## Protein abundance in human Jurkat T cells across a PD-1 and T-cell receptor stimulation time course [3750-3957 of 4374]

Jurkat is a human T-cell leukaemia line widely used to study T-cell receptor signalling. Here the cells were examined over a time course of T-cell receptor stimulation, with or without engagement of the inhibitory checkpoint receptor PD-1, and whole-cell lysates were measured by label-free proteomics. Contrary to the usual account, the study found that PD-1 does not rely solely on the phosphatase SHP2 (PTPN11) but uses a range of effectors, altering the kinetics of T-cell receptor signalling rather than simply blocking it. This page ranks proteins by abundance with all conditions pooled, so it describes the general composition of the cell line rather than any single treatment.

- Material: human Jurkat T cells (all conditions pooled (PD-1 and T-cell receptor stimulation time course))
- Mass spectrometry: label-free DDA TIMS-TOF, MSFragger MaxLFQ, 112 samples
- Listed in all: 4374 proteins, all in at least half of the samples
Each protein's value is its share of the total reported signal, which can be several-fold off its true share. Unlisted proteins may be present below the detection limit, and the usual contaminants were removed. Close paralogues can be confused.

E3 ubiquitin-protein ligase listerin (LTN1): 44 ppm, seen in 87 of 112; 3-phosphoinositide-dependent protein kinase 1 (PDPK1): 44 ppm, seen in 90 of 112; Mitotic deacetylase-associated SANT domain protein (MIDEAS): 44 ppm, seen in 82 of 112; E3 ubiquitin-protein ligase Praja-2 (PJA2): 44 ppm, seen in 108 of 112; Histone deacetylase complex subunit SAP130 (SAP130): 44 ppm, seen in 87 of 112; Mitochondrial import inner membrane translocase subunit Tim10 B (TIMM10B): 44 ppm, seen in 110 of 112; Serine/threonine-protein kinase MRCK alpha (CDC42BPA): 44 ppm, seen in 57 of 112; Acyl-coenzyme A thioesterase 13 (ACOT13): 44 ppm, seen in 71 of 112; Friend leukemia integration 1 transcription factor (FLI1): 44 ppm, seen in 108 of 112; eIF-2-alpha kinase GCN2 (EIF2AK4): 44 ppm, seen in 92 of 112; Serine/threonine-protein kinase TAO3 (TAOK3): 43 ppm, seen in 106 of 112; Transmembrane protein 161A (TMEM161A): 43 ppm, seen in 77 of 112; BRCA1-A complex subunit RAP80 (UIMC1): 43 ppm, seen in 100 of 112; Electrogenic aspartate/glutamate antiporter SLC25A12, mitochondrial (SLC25A12): 43 ppm, seen in 105 of 112; Dual specificity protein phosphatase 12 (DUSP12): 43 ppm, seen in 87 of 112; Exocyst complex component 6 (EXOC6): 43 ppm, seen in 79 of 112; Tapasin (TAPBP): 43 ppm, seen in 105 of 112; tRNA-specific adenosine deaminase 2 (ADAT2): 43 ppm, seen in 91 of 112; Serine/threonine-protein kinase Chk1 (CHEK1): 43 ppm, seen in 99 of 112; Transcription termination factor 3, mitochondrial (MTERF3): 43 ppm, seen in 81 of 112; Small ribosomal subunit protein mS33 (MRPS33): 43 ppm, seen in 90 of 112; TBC1 domain family member 10A (TBC1D10A): 43 ppm, seen in 84 of 112; ADP-ribose pyrophosphatase, mitochondrial (NUDT9): 43 ppm, seen in 82 of 112; Phosphatidylserine lipase ABHD16A (ABHD16A): 43 ppm, seen in 76 of 112; Transcriptional regulator ATRX (ATRX): 43 ppm, seen in 108 of 112; Probable serine carboxypeptidase CPVL (CPVL): 43 ppm, seen in 70 of 112.
Katanin p60 ATPase-containing subunit A1 (KATNA1): 43 ppm, seen in 92 of 112; HAUS augmin-like complex subunit 4 (HAUS4): 43 ppm, seen in 82 of 112; Signal recognition particle receptor subunit alpha (SRPRA): 42 ppm, seen in 74 of 112; Ubiquitin carboxyl-terminal hydrolase 16 (USP16): 42 ppm, seen in 89 of 112; Zyxin (ZYX): 42 ppm, seen in 86 of 112; Vinculin (VCL): 42 ppm, seen in 86 of 112; RNA-binding protein 45 (RBM45): 42 ppm, seen in 99 of 112; Adipose-secreted signaling protein (ADISSP): 42 ppm, seen in 92 of 112; Baculoviral IAP repeat-containing protein 5 (BIRC5): 42 ppm, seen in 63 of 112; Protein unc-119 homolog B (UNC119B): 42 ppm, seen in 96 of 112; Janus kinase and microtubule-interacting protein 1 (JAKMIP1): 42 ppm, seen in 86 of 112; Ribosomal RNA processing protein 36 homolog (RRP36): 42 ppm, seen in 100 of 112; PABIR family member 2 (PABIR2): 42 ppm, seen in 58 of 112; Propionyl-CoA carboxylase alpha chain, mitochondrial (PCCA): 42 ppm, seen in 75 of 112; Protein strawberry notch homolog 1 (SBNO1): 42 ppm, seen in 89 of 112; Ankyrin repeat and MYND domain-containing protein 2 (ANKMY2): 42 ppm, seen in 72 of 112; A-kinase anchor protein 1, mitochondrial (AKAP1): 42 ppm, seen in 91 of 112; Ribosyldihydronicotinamide dehydrogenase [quinone] (NQO2): 42 ppm, seen in 61 of 112; Ankyrin repeat domain-containing protein 34C (ANKRD34C): 42 ppm, seen in 92 of 112; Exocyst complex component 7 (EXOC7): 42 ppm, seen in 71 of 112; THAP domain-containing protein 11 (THAP11): 42 ppm, seen in 85 of 112; PCNA-associated factor (PCLAF): 42 ppm, seen in 111 of 112; Sp110 nuclear body protein (SP110): 42 ppm, seen in 90 of 112; Cytosolic arginine sensor for mTORC1 subunit 2 (CASTOR2): 42 ppm, seen in 109 of 112; Mediator of RNA polymerase II transcription subunit 31 (MED31): 42 ppm, seen in 84 of 112; Zinc finger CCCH domain-containing protein 7A (ZC3H7A): 42 ppm, seen in 92 of 112.
Aurora kinase A (AURKA): 42 ppm, seen in 88 of 112; Sister chromatid cohesion protein DCC1 (DSCC1): 42 ppm, seen in 73 of 112; Geranylgeranyl transferase type-1 subunit beta (PGGT1B): 42 ppm, seen in 99 of 112; Vesicle transport protein SFT2B (SFT2D2): 41 ppm, seen in 90 of 112; Torsin-1A-interacting protein 2 (TOR1AIP2): 41 ppm, seen in 88 of 112; Cyclin-dependent kinase 4 inhibitor C (CDKN2C): 41 ppm, seen in 65 of 112; Pre-mRNA-splicing factor SYF2 (SYF2): 41 ppm, seen in 108 of 112; Serine protease FAM111A (FAM111A): 41 ppm, seen in 70 of 112; Inhibitor of nuclear factor kappa-B kinase subunit beta (IKBKB): 41 ppm, seen in 76 of 112; Forkhead box protein P4 (FOXP4): 41 ppm, seen in 76 of 112; AT-rich interactive domain-containing protein 1B (ARID1B): 41 ppm, seen in 66 of 112; Transmembrane emp24 domain-containing protein 3 (TMED3): 41 ppm, seen in 99 of 112; Regulator of MON1-CCZ1 complex (RMC1): 41 ppm, seen in 87 of 112; Sorting nexin-15 (SNX15): 41 ppm, seen in 70 of 112; E3 SUMO-protein ligase PIAS1 (PIAS1): 41 ppm, seen in 93 of 112; Remodeling and spacing factor 1 (RSF1): 41 ppm, seen in 91 of 112; tRNA (guanine-N(7)-)-methyltransferase non-catalytic subunit WDR4 (WDR4): 41 ppm, seen in 90 of 112; Protein O-mannose kinase (POMK): 41 ppm, seen in 82 of 112; p53 and DNA damage-regulated protein 1 (PDRG1): 41 ppm, seen in 74 of 112; PIN2/TERF1-interacting telomerase inhibitor 1 (PINX1): 41 ppm, seen in 68 of 112; Protein Mis18-alpha (MIS18A): 41 ppm, seen in 110 of 112; Tropomyosin alpha-1 chain (TPM1): 41 ppm, seen in 90 of 112; Bromodomain-containing protein 8 (BRD8): 41 ppm, seen in 103 of 112; Plastin-3 (PLS3): 40 ppm, seen in 59 of 112; Adenylyltransferase and sulfurtransferase MOCS3 (MOCS3): 40 ppm, seen in 93 of 112; NBAS subunit of NRZ tethering complex (NBAS): 40 ppm, seen in 90 of 112.
Thioredoxin-related transmembrane protein 2 (TMX2): 40 ppm; Proteasome activator complex subunit 4 (PSME4): 40 ppm, seen in 68 of 112; Kynurenine--oxoglutarate transaminase 1 (KYAT1): 40 ppm, seen in 63 of 112; Histidine--tRNA ligase, mitochondrial (HARS2): 40 ppm, seen in 75 of 112; Delta-1-pyrroline-5-carboxylate dehydrogenase, mitochondrial (ALDH4A1): 40 ppm, seen in 68 of 112; Neuroplastin (NPTN): 40 ppm, seen in 103 of 112; Coiled-coil domain-containing protein 134 (CCDC134): 40 ppm, seen in 92 of 112; Esterase OVCA2 (OVCA2): 40 ppm, seen in 94 of 112; 7SK snRNA methylphosphate capping enzyme (MEPCE): 40 ppm, seen in 97 of 112; Protein N-terminal glutamine amidohydrolase (NTAQ1): 40 ppm, seen in 75 of 112; Retinol dehydrogenase 14 (RDH14): 40 ppm, seen in 97 of 112; Ubiquinol-cytochrome c reductase complex assembly factor 1 (UQCC1): 40 ppm, seen in 100 of 112; UDP-N-acetylhexosamine pyrophosphorylase-like protein 1 (UAP1L1): 40 ppm, seen in 92 of 112; Probable RNA-binding protein EIF1AD (EIF1AD): 40 ppm, seen in 105 of 112; Glutamine-dependent NAD(+) synthetase (NADSYN1): 40 ppm, seen in 71 of 112; Cytochrome c oxidase assembly protein COX19 (COX19): 40 ppm, seen in 82 of 112; Dynamin-1 (DNM1): 40 ppm, seen in 95 of 112; Adenylate kinase isoenzyme 6 (AK6): 40 ppm, seen in 71 of 112; Disks large homolog 1 (DLG1): 40 ppm, seen in 84 of 112; Syntaxin-18 (STX18): 40 ppm, seen in 108 of 112; Protein-tyrosine kinase 2-beta (PTK2B): 39 ppm, seen in 81 of 112; DNA-directed RNA polymerase III subunit RPC4 (POLR3D): 39 ppm, seen in 75 of 112; WD repeat-containing protein 76 (WDR76): 39 ppm, seen in 108 of 112; Tetratricopeptide repeat protein 39C (TTC39C): 39 ppm, seen in 85 of 112; Protein MEMO1 (MEMO1): 39 ppm, seen in 82 of 112; Guided entry of tail-anchored proteins factor CAMLG (CAMLG): 39 ppm, seen in 58 of 112.
DNA polymerase alpha catalytic subunit (POLA1): 39 ppm, seen in 94 of 112; cAMP-dependent protein kinase type I-beta regulatory subunit (PRKAR1B): 39 ppm, seen in 79 of 112; Persulfide dioxygenase ETHE1, mitochondrial (ETHE1): 39 ppm, seen in 108 of 112; Histone-lysine N-methyltransferase 2A (KMT2A): 39 ppm, seen in 102 of 112; Protein Dr1 (DR1): 39 ppm, seen in 57 of 112; Conserved oligomeric Golgi complex subunit 3 (COG3): 39 ppm, seen in 75 of 112; General transcription and DNA repair factor IIH helicase subunit XPD (ERCC2): 39 ppm, seen in 87 of 112; MAP/microtubule affinity-regulating kinase 3 (MARK3): 39 ppm, seen in 96 of 112; DnaJ homolog subfamily B member 4 (DNAJB4): 39 ppm, seen in 70 of 112; Protein HIRA (HIRA): 39 ppm, seen in 56 of 112; Myosin light chain 4 (MYL4): 39 ppm, seen in 76 of 112; Ubiquitin-conjugating enzyme E2 T (UBE2T): 39 ppm, seen in 73 of 112; Large ribosomal subunit protein mL38 (MRPL38): 39 ppm, seen in 84 of 112; Exportin-4 (XPO4): 39 ppm, seen in 74 of 112; DNA-directed RNA polymerase III subunit RPC10 (POLR3K): 38 ppm, seen in 90 of 112; Guanine nucleotide exchange factor MSS4 (RABIF): 38 ppm, seen in 67 of 112; Ceramide-1-phosphate transfer protein (CPTP): 38 ppm, seen in 84 of 112; Mediator of DNA damage checkpoint protein 1 (MDC1): 38 ppm, seen in 78 of 112; Adenosylhomocysteinase 3 (AHCYL2): 38 ppm, seen in 74 of 112; NADH dehydrogenase [ubiquinone] 1 beta subcomplex subunit 5, mitochondrial (NDUFB5): 38 ppm, seen in 82 of 112; Kinetochore protein NDC80 homolog (NDC80): 38 ppm, seen in 93 of 112; Peroxisomal membrane protein PMP34 (SLC25A17): 38 ppm, seen in 68 of 112; Mitochondrial thiamine pyrophosphate carrier (SLC25A19): 38 ppm, seen in 98 of 112; Sterile alpha motif domain-containing protein 1 (SAMD1): 38 ppm, seen in 89 of 112; Microtubule nucleation factor SSNA1 (SSNA1): 38 ppm, seen in 85 of 112; E3 ubiquitin-protein ligase Hakai (CBLL1): 38 ppm, seen in 100 of 112.
Serine/threonine-protein phosphatase 2A 56 kDa regulatory subunit alpha isoform (PPP2R5A): 38 ppm, seen in 85 of 112; A-kinase anchor protein 11 (AKAP11): 38 ppm, seen in 62 of 112; E3 ubiquitin-protein ligase ZFP91 (ZFP91): 38 ppm, seen in 90 of 112; Phosphatidylinositol 4-phosphate 5-kinase type-1 alpha (PIP5K1A): 38 ppm, seen in 88 of 112; Cell division cycle protein 27 homolog (CDC27): 38 ppm, seen in 64 of 112; Transcriptional activator Myb (MYB): 38 ppm, seen in 91 of 112; Iron-responsive element-binding protein 2 (IREB2): 38 ppm, seen in 95 of 112; Ribonucleoside-diphosphate reductase subunit M2 B (RRM2B): 38 ppm, seen in 81 of 112; G/T mismatch-specific thymine DNA glycosylase (TDG): 38 ppm, seen in 64 of 112; Beta-catenin-interacting protein 1 (CTNNBIP1): 38 ppm, seen in 64 of 112; Testis-expressed protein 264 (TEX264): 37 ppm, seen in 72 of 112; Protein GOLM2 (GOLM2): 37 ppm, seen in 65 of 112; Alpha-N-acetylgalactosaminidase (NAGA): 37 ppm, seen in 99 of 112; [Pyruvate dehydrogenase (acetyl-transferring)] kinase isozyme 3, mitochondrial (PDK3): 37 ppm, seen in 78 of 112; Mitochondrial potassium channel (CCDC51): 37 ppm, seen in 81 of 112; Triacylglycerol hydrolase DDHD2 (DDHD2): 37 ppm, seen in 57 of 112; WD repeat-containing protein 91 (WDR91): 37 ppm, seen in 77 of 112; Methylcrotonoyl-CoA carboxylase subunit alpha, mitochondrial (MCCC1): 37 ppm, seen in 81 of 112; Centrosomal protein of 170 kDa (CEP170): 37 ppm, seen in 106 of 112; Protein SSXT (SS18): 37 ppm, seen in 66 of 112; Bifunctional 3'-5' exonuclease/ATP-dependent helicase WRN (WRN): 37 ppm, seen in 78 of 112; Protein TAMALIN (TAMALIN): 37 ppm, seen in 80 of 112; Mediator of RNA polymerase II transcription subunit 9 (MED9): 37 ppm, seen in 67 of 112; Helicase ARIP4 (RAD54L2): 37 ppm, seen in 73 of 112; Lysine-specific demethylase 2A (KDM2A): 37 ppm, seen in 111 of 112; RISC-loading complex subunit TARBP2 (TARBP2): 37 ppm, seen in 88 of 112.
Centromere protein S (CENPS): 36 ppm, seen in 79 of 112; Pleckstrin homology domain-containing family A member 7 (PLEKHA7): 36 ppm, seen in 56 of 112; Nucleolar MIF4G domain-containing protein 1 (NOM1): 36 ppm, seen in 97 of 112; Transcriptional repressor NF-X1 (NFX1): 36 ppm, seen in 85 of 112; Ufm1-specific protease 2 (UFSP2): 36 ppm, seen in 58 of 112; GPI-anchor transamidase component PIGT (PIGT): 36 ppm, seen in 71 of 112; Mixed lineage kinase domain-like protein (MLKL): 36 ppm, seen in 101 of 112; Adenosine 5'-monophosphoramidase HINT3 (HINT3): 36 ppm, seen in 62 of 112; Ubiquitin-conjugating enzyme E2 J1 (UBE2J1): 36 ppm, seen in 104 of 112; G-protein coupled receptor-associated protein LMBRD2 (LMBRD2): 36 ppm, seen in 68 of 112; rRNA-processing protein UTP23 homolog (UTP23): 36 ppm, seen in 84 of 112; von Willebrand factor A domain-containing protein 8 (VWA8): 36 ppm, seen in 88 of 112; Serine/arginine-rich splicing factor 8 (SRSF8): 36 ppm, seen in 68 of 112; 5'-3' exoribonuclease 1 (XRN1): 36 ppm, seen in 60 of 112; S-adenosylmethionine synthase isoform type-1 (MAT1A): 36 ppm, seen in 64 of 112; Trinucleotide repeat-containing gene 6B protein (TNRC6B): 36 ppm, seen in 109 of 112; Probable thioesterase PNKD (PNKD): 36 ppm, seen in 83 of 112; RalA-binding protein 1 (RALBP1): 36 ppm, seen in 98 of 112; Biogenesis of lysosome-related organelles complex 1 subunit 5 (BLOC1S5): 36 ppm, seen in 100 of 112; Rho guanine nucleotide exchange factor 12 (ARHGEF12): 36 ppm, seen in 66 of 112; Ubiquitin carboxyl-terminal hydrolase 8 (USP8): 36 ppm, seen in 76 of 112; MOB kinase activator 3A (MOB3A): 36 ppm, seen in 95 of 112; Myosin light chain 6B (MYL6B): 36 ppm, seen in 61 of 112; Tether containing UBX domain for GLUT4 (ASPSCR1): 36 ppm, seen in 69 of 112; Thyroid transcription factor 1-associated protein 26 (CCDC59): 36 ppm, seen in 69 of 112; NADH dehydrogenase [ubiquinone] 1 alpha subcomplex subunit 12 (NDUFA12): 36 ppm, seen in 102 of 112.
PX domain-containing protein kinase-like protein (PXK): 36 ppm, seen in 64 of 112; DnaJ homolog subfamily C member 5 (DNAJC5): 36 ppm, seen in 80 of 112; Evolutionarily conserved signaling intermediate in Toll pathway, mitochondrial (ECSIT): 36 ppm, seen in 69 of 112; Histone H2A type 1-B/E (H2AC4): 35 ppm, seen in 106 of 112; DnaJ homolog subfamily C member 10 (DNAJC10): 35 ppm, seen in 85 of 112; UPF0696 protein C11orf68 (C11orf68): 35 ppm, seen in 61 of 112; Zinc finger CCHC domain-containing protein 3 (ZCCHC3): 35 ppm, seen in 78 of 112; Vacuolar protein sorting-associated protein 8 homolog (VPS8): 35 ppm, seen in 80 of 112; Large ribosomal subunit protein eL37 (RPL37): 35 ppm, seen in 101 of 112; mRNA-decapping enzyme 1B (DCP1B): 35 ppm, seen in 90 of 112; Cytosolic Fe-S cluster assembly factor NUBP2 (NUBP2): 35 ppm, seen in 71 of 112; Phosphofurin acidic cluster sorting protein 1 (PACS1): 35 ppm, seen in 84 of 112; mRNA-capping enzyme (RNGTT): 35 ppm, seen in 96 of 112; Outer kinetochore KNL1 complex subunit KNL1 (KNL1): 35 ppm, seen in 80 of 112; Epoxide hydrolase 1 (EPHX1): 35 ppm, seen in 91 of 112; Transcription factor AP-4 (TFAP4): 35 ppm, seen in 105 of 112; Phosphatidylinositol 4-kinase type 2-alpha (PI4K2A): 35 ppm, seen in 62 of 112; Breast cancer metastasis-suppressor 1 (BRMS1): 35 ppm, seen in 70 of 112; Histone-lysine N-methyltransferase SETD7 (SETD7): 35 ppm, seen in 66 of 112; Pyruvate kinase PKLR (PKLR): 35 ppm, seen in 72 of 112; Zinc phosphodiesterase ELAC protein 2 (ELAC2): 35 ppm, seen in 80 of 112; MORC family CW-type zinc finger protein 3 (MORC3): 35 ppm, seen in 94 of 112; General transcription factor IIH subunit 4 (GTF2H4): 35 ppm, seen in 86 of 112; Genetic suppressor element 1 (GSE1): 35 ppm, seen in 90 of 112; GRIP and coiled-coil domain-containing protein 2 (GCC2): 35 ppm, seen in 76 of 112; CCR4-NOT transcription complex subunit 7 (CNOT7): 35 ppm, seen in 91 of 112.